== Rattus norvegicus Igsf9b – Protein turtle homolog B [D3ZB51] ==

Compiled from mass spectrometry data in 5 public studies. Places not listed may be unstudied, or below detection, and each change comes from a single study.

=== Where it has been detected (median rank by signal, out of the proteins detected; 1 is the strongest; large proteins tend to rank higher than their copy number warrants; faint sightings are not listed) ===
  frontal cortex | no. 3000 of 6700 (1 study)
  medial prefrontal cortex | no. 2800 of 4500 (1 study)
  hippocampus | no. 5100 of 8500 (2 studies, 4700 to 5400)

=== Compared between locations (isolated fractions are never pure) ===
  nucleus vs total lysate, in Rattus norvegicus INS-1E cells: 4.8-fold higher (n=3)